Title: Os09g0401200 TPR repeat-containing thioredoxin TDX in Oryza sativa

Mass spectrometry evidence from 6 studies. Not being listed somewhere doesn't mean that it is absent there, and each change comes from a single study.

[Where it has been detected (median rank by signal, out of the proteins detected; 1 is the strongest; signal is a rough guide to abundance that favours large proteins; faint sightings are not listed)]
* seed: #2100 of 6000 (1 study)
* shoot: #2100 of 4300 (1 study)
* seedling: #2100 of 4200 (1 study)
* leaf: #2900 of 6800 (4 studies, 1700 to 4500)
* shoot (Oryza sativa with Rhizoctonia solani): #2400 of 4300 (1 study)

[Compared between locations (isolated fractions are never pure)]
* seed vs leaf — Oryza sativa — 2.3× higher (n=3)